# JEQ12_002946 Nucleoside diphosphate kinase, Ovis aries

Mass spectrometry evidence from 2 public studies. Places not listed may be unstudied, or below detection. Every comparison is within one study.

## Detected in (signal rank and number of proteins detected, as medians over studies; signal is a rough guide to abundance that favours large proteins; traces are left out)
lymphatic muscle cells; no. 110 of 770 (1 study)

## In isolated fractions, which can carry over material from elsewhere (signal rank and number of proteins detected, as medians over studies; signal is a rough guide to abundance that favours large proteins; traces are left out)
amniotic epithelial cells, microvesicle-depleted culture medium; no. 88 of 2100 (1 study)
amniotic epithelial cells, culture medium; no. 320 of 2400 (1 study)